# Patellin-1 (PATL1), Arabidopsis thaliana

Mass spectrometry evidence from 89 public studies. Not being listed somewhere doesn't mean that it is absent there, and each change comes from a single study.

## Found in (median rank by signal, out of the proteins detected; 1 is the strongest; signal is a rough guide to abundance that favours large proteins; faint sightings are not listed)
leaf trichomes | #35 of 940 (1 study)
leaf epidermis (Arabidopsis thaliana with Fusarium graminearum) | #94 of 3600 (1 study)
leaf epidermis | #100 of 3700 (1 study)
root | #220 of 5700 (6 studies, 38 to 2700)
shoot | #210 of 4400 (5 studies, 170 to 2800)
leaf | #240 of 2100 (17 studies, middle half 150 to 330)
seedling | #440 of 3800 (20 studies, middle half 240 to 740)
seedling (Arabidopsis thaliana with Actinacidiphila cocklensis) | #350 of 2400 (1 study)
rosette | #360 of 2500 (5 studies, 66 to 460)
seedling (Arabidopsis thaliana with Actinacidiphila bryophytorum) | #380 of 2400 (1 study)
whole plant | #750 of 4600 (5 studies, 62 to 1600)
cell suspension culture | #1100 of 4800 (1 study)
embryo | #880 of 1900 (1 study)
cultured cells | #1400 of 3500 (3 studies, 800 to 1900)
seed | #2800 of 7800 (1 study)
dry seed | #1700 of 2800 (1 study)

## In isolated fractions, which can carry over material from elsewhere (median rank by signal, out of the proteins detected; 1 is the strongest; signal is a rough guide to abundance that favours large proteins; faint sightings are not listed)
leaf, Golgi apparatus | #14 of 730 (1 study)
leaf, ammonium sulfate fraction | #42 of 1300 (1 study)
hypocotyl, membranes | #43 of 910 (1 study)
leaf, membranes | #120 of 2000 (2 studies, 6 to 240)
cotyledon, soluble fraction | #120 of 1800 (1 study)
leaf nuclei, nuclear extract | #150 of 1600 (1 study)
leaf, apoplastic fluid | #150 of 1300 (1 study)
chloroplasts | #220 of 2000 (2 studies, 72 to 370)
root, plasma membrane | #420 of 4800 (1 study)
leaf apoplast, apoplastic fluid (Arabidopsis thaliana with Albugo laibachii) | #320 of 2000 (1 study)
shoot, thylakoids | #390 of 2600 (1 study)
leaf apoplast, apoplastic fluid | #310 of 1400 (2 studies, 280 to 340)
leaf, cell wall | #530 of 2300 (1 study)
leaf apoplast, apoplastic fluid (Arabidopsis thaliana with Albugo candida) | #570 of 2000 (1 study)
leaf, thylakoid membranes | #590 of 2000 (1 study)
cultured cells, clathrin-coated vesicles | #840 of 3400 (1 study)
cell suspension culture, soluble fraction | #1800 of 6000 (1 study)

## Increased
Arabidopsis thaliana suspension cell cultures; phosphate vs phosphate-starved: 2× (n=4)
Arabidopsis thaliana suspension cell cultures; phosphite vs phosphate-starved: 1.9× (n=4)
dry seeds of Arabidopsis thaliana; YFP-AFP2 overexpression vs dwa1 dwa2 double mutant, both in dwa1 dwa2 background: 4× (n=3)
roots of Arabidopsis thaliana seedlings; G. diazotrophicus PAL5 volatiles (21 days) vs no volatiles: 4.7× (n=3)
seeds of Arabidopsis thaliana Col-0; 72 h vs 48 h after imbibition: 4× (n=3)
Arabidopsis thaliana Col-0 plants; carbon starvation vs control with carbon: 2.2× (n=4)
Arabidopsis thaliana plants; carbon starvation vs control with carbon, in atg5 knockout: 1.9× (n=4)
Arabidopsis thaliana plants; carbon starvation vs control with carbon, in atg7 knockout: 2.1× (n=4)
Arabidopsis thaliana plants; carbon starvation vs control with carbon, in atg8 nine-gene mutant: 2.3× (n=4)

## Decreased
rosette leaves of Arabidopsis thaliana Col-0 plants; combined high light and chilling stress (72 h) vs control conditions, in Col-0: 1.9× (n=3)
leaves of mature rosette of Arabidopsis thaliana; ciaf1-1 mutant vs wild type Col-0: 1.5× (n=2)
leaves of 28-day-old Arabidopsis thaliana plants; pNHP1 line vs wild type: 3.3× (n=3)
leaves of 28-day-old Arabidopsis thaliana plants; pNHP2 line vs wild type: 3.3× (n=3)
leaves of 5-week-old Arabidopsis thaliana Col-0 plants; 8 h high light vs normal light: 1.6× (n=4)
apoplastic cell wall-associated proteins extracted with CaCl2 from rosettes of Arabidopsis thaliana accession Col-0; cold acclimation vs non-acclimated: 2.6× (n=4)
seeds of Arabidopsis thaliana accession Col-0; imbibed (48 h) vs freshly harvested seeds, polysomal fraction: 4.3× (n=3)
seeds of Arabidopsis thaliana accession Cvi-0; imbibed (48 h) vs after-ripened seeds, monosomal fraction: 2.3× (n=3)
seedlings of Arabidopsis thaliana Col-0; gun1-101 clpc1 double mutant (20 days) vs wild type (11 days): 2.1× (n=3)
whole seedlings of Arabidopsis thaliana Col-0 grown 3 days in the dark; 72 h white light vs 0 h (etiolated): 1.6× (n=3)
whole seedlings of Arabidopsis thaliana Col-0 grown 3 days in the dark; 96 h white light vs 0 h (etiolated): 1.6× (n=3)
seedlings of Arabidopsis thaliana Col-0; 150 mM NaCl for 2 days vs untreated, in Col-0: 2.2× (n=3)
rof1 rof2 double mutant Arabidopsis thaliana seedlings vs wild-type Arabidopsis thaliana seedlings; rof1 rof2 double mutant vs wild type, both at 22 °C: 5.6× (n=3)
rof1 rof2 double mutant Arabidopsis thaliana seedlings vs wild-type Arabidopsis thaliana seedlings; rof1 rof2 double mutant vs wild type, both after heat acclimation at 37 °C: 4.8× (n=3)
12-day-old Arabidopsis thaliana seedlings; snap33-1 mutant vs wild type: 1.5× (n=3)
6-day-old Arabidopsis thaliana Col-0 seedlings; lincomycin vs untreated, in Col-0: 1.9× (n=3)
6-day-old Arabidopsis thaliana gun1-102 mutant seedlings; lincomycin vs untreated, in gun1-102 mutant: 1.8× (n=3)
whole Arabidopsis thaliana plants; var1-1 mutant vs wild type, at 22 °C: 1.8× (n=3)
whole Arabidopsis thaliana plants; var1-1 mutant vs wild type, under cold stress at 12 °C: 39× (n=3)
shoots of 14-day-old Arabidopsis thaliana seedlings grown on MS Gelzan plates; proUBQ10::sfGFP-MfnG (OMY-producing) vs wild type: 3.1× (n=3)

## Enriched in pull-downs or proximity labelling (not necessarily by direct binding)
transgenic Arabidopsis thaliana seedlings expressing TurboID fusions, grown 16 days on 14N or 15N medium; BIN2-YFP-TurboID vs YFP-YFP-TurboID proximity labeling: 44× (n=2)
anti-HA immunoprecipitates from Arabidopsis thaliana seedlings; 3HA-FBW2 pull-down vs Col-0 control: 2.4× (n=4)
streptavidin pull-downs from biotin-treated Col-0 seedlings expressing TurboID-YFP-LTI6b vs streptavidin pull-downs from biotin-treated Col-0 seedlings without TurboID construct; TurboID-YFP-LTI6b pull-down vs untagged Col-0 background: 42× (n=3)
streptavidin pull-downs from biotin-treated rhm1-1 mutant seedlings expressing TurboID-YFP-LTI6b vs streptavidin pull-downs from biotin-treated rhm1-1 mutant seedlings without TurboID construct; TurboID-YFP-LTI6b pull-down vs untagged rhm1-1 background: 13× (n=3)
streptavidin pull-downs from 7-day-old Arabidopsis thaliana seedlings expressing TurboID-Venus-ROP6 vs streptavidin pull-downs from 7-day-old Arabidopsis thaliana seedlings expressing TurboID-YFP; TurboID-ROP6 pull-down vs TurboID-YFP alone, both mock-treated: 5.8× (n=3)
streptavidin pull-downs from 7-day-old Arabidopsis thaliana seedlings expressing TurboID-Venus-ROP6 vs streptavidin pull-downs from 7-day-old Arabidopsis thaliana seedlings expressing TurboID-YFP; TurboID-ROP6 pull-down vs TurboID-YFP alone, both IAA-treated: 2.6× (n=3)
shoots of 3-week-old Arabidopsis thaliana seedlings; 5PCP-InsP5 bead pull-down vs control beads: 2.1× (n=2)

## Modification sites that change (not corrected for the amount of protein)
K304 ubiquitination (K-ε-GG) (Q56WK6): 10-day-old Arabidopsis thaliana seedlings; dexamethasone (10 µM, 6 h, VND7 induction) vs mock, in VND7-VP16-GR line: 1.8× higher (n=4)